TFCE (Tubulin-folding cofactor E) in Arabidopsis thaliana

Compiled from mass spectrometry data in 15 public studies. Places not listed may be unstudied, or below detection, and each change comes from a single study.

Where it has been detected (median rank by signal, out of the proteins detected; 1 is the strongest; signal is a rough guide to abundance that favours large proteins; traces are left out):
- root	#3400 of 6600 (5 studies, 2500 to 5300)
- seedling	#3600 of 5800 (5 studies, 2700 to 4300)
- shoot	#3800 of 6000 (3 studies, 2200 to 4000)
- whole plant	#4600 of 8400 (2 studies, 3500 to 5800)
- seed	#4600 of 7800 (1 study)

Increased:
- Arabidopsis thaliana plants; nitrogen starvation vs control with nitrogen, in atg5 knockout: 2.6x (n=4)

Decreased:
- whole seedlings of Arabidopsis thaliana Col-0 grown 3 days in the dark; 24 h white light vs 0 h (etiolated): 7.8x (n=3)
- whole seedlings of Arabidopsis thaliana Col-0 grown 3 days in the dark; 72 h white light vs 0 h (etiolated): 8.5x (n=3)
- whole seedlings of Arabidopsis thaliana Col-0 grown 3 days in the dark; 96 h white light vs 0 h (etiolated): 6.1x (n=3)
- Arabidopsis thaliana Col-0 plants; carbon starvation vs control with carbon: 1.7x (n=4)
- Arabidopsis thaliana plants; carbon starvation vs control with carbon, in atg5 knockout: 1.9x (n=4)
- Arabidopsis thaliana plants; carbon starvation vs control with carbon, in atg7 knockout: 1.6x (n=4)

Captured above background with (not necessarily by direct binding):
- streptavidin pull-downs of biotinylated proteins from 4-day-old Arabidopsis thaliana seedlings; PNET1-TurboID pull-down vs wild type: quantified only in PNET1-TurboID (n=2)